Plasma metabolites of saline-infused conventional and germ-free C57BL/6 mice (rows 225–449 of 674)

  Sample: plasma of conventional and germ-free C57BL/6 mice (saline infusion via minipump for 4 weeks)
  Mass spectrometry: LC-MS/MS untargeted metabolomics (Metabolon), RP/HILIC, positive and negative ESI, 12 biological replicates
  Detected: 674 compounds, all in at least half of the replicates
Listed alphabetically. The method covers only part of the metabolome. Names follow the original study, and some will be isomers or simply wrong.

DG 18:1_18:1; DG 18:1_18:2; DG 18:1_20:4; DG 18:2_18:2; DG 18:2_18:3; DG 18:2_20:4; DG 18:2_22:6; DG 34:3; DHA; Dihydroorotic acid.
Dihydrothymine; Dihydrouracil; Dimethylglycine; Docosanedioic acid; Dodecanedioic acid; Ectoine; Eicosanedioic acid; EPA; Ergothioneine; Erythronic acid.
Ethyl glucuronide; Ethylmalonic acid; FA 10:0; FA 11:1; FA 12:0; FA 12:1; FA 12:1;DC; FA 12:2; FA 14:1; FA 15:0.
FA 16:1;DC; FA 16:2; FA 16:3; FA 17:0; FA 17:1; FA 18:3; FA 19:0; FA 19:1; FA 20:0; FA 20:1.
FA 20:2; FA 20:3; FA 22:1; FA 22:2; FA 22:3; FA 22:4; FA 22:5; FA 24:6; FA 6:0; FA 7:0.
FA 7:1;DC; FA 8:0; FAD; Ferulic acid 4-sulfate; Formiminoglutamic acid; Fructose; Fumaric acid; Galactonic acid; gamma-Glutamyl-2-aminobutyric acid; gamma-Glutamyl-epsilon-lysine.
gamma-Glutamylalanine; gamma-Glutamylcitrulline; gamma-Glutamylglutamic acid; gamma-Glutamylglutamine; gamma-Glutamylglycine; gamma-Glutamylhistidine; gamma-Glutamylisoleucine; gamma-Glutamylleucine; gamma-Glutamyllysine; gamma-Glutamylmethionine.
gamma-Glutamylphenylalanine; gamma-Glutamylthreonine; gamma-Glutamyltryptophan; gamma-Glutamyltyrosine; gamma-Glutamylvaline; gamma-Tocopherol or beta-Tocopherol; Genistein; Genistein sulfate; Gentisic acid; Gluconic acid.
Glucose; Glucuronic acid; Glutamic acid; Glutamine; Glutaric acid; Glutarylcarnitine; Glutathione disulfide; Glyceric acid; Glycerol; Glycerol 3-phosphate.
Glycerophosphocholine; Glycerophosphoethanolamine; Glycerophosphoglycerol; Glycerophosphoinositol; Glycine; Glycolic acid; Glycylvaline; GMP; Guanidoacetic acid; Guanosine.
Gulonic acid; Heme; Heptanoylglycine; Hercynine; Hexadecanedioic acid; Hexanoylglycine; HexCer 16:1;O2/24:1 or HexCer 18:1;O2/22:1; HexCer 18:1;O2/16:0; HexCer 18:1;O2/18:0; HexCer 18:1;O2/23:1 or HexCer 17:1;O2/24:1.
HexCer 18:1;O2/24:1; HexCer 18:2;O2/22:0; Hippuric acid; Histamine; Histidine; Homoarginine; Homocitrulline; Homostachydrine; Homovanillic acid sulfate; Hydantoin-5-propionic acid.
Hydroxyasparagine; Hydroxyproline; Hypotaurine; Hypoxanthine; Imidazoleacetic acid; Imidazolelactic acid; Imidazolepropionic acid; IMP; Indole-3-carboxylic acid; Indoleacetic acid.
Indoleacetylglycine; Indolelactic acid; Indolepropionylglycine; Indoxyl sulfate; Inosine; Isobutyrylglycine; Isocaproylglycine; Isocitric acid; Isocitric lactone; Isoleucine.
Isovaleric acid; Isovalerylglycine; Kynurenic acid; Kynurenine; LacCer 18:1;O2/16:0; Lactic acid; Lanthionine; Leucine; Linoleic acid; Linoleoyl ethanolamide.
Linoleoylcholine; LPC 16:0; LPC 16:1; LPC 18:0; LPC 18:1; LPC 18:2; LPC 18:3; LPC 20:4; LPC 24:0; LPC P-16:0.
LPE 16:0; LPE 18:0; LPE 18:1; LPE 18:2; LPE 20:4; LPE P-16:0; LPE P-18:0; LPE P-18:1; LPG 16:0; LPG 18:2.
LPI 16:0; LPI 18:0; LPI 18:1; LPI 18:2; LPI 20:4; Lysine; Maleic acid; Malic acid; Malonic acid; Mannitol or Sorbitol.
Mannose; Mead acid; Methionine; Methionine sulfone; Methionine sulfoxide; Methyl glucopyranoside; Methyl indole-3-acetate; Methylguanidine; Methylmalonic acid; Methylphosphate.
Methylsuccinic acid; Mevalonic acid; Mevalonolactone; MG 15:0; MG 16:0; MG 16:1; MG 18:1; MG 18:2; MG 18:3; MG 20:3.
MG 20:4; MG 20:5; MG 22:6; myo-Inositol; Myristic acid; N-Acetyl-1-methylhistidine; N-Acetyl-2-aminooctanoic acid; N-Acetyl-3-methylhistidine; N-Acetyl-beta-alanine; N-Acetylalanine.
N-Acetylarginine; N-Acetylasparagine; N-Acetylaspartic acid; N-Acetylaspartylglutamic acid; N-Acetylcitrulline; N-Acetylglucosamine or N-Acetylgalactosamine; N-Acetylglucosaminylasparagine; N-Acetylglutamic acid; N-Acetylglutamine; N-Acetylglycine.
N-Acetylhistidine; N-Acetylisoleucine; N-Acetylisoputreanine; N-Acetylkynurenine; N-Acetylleucine.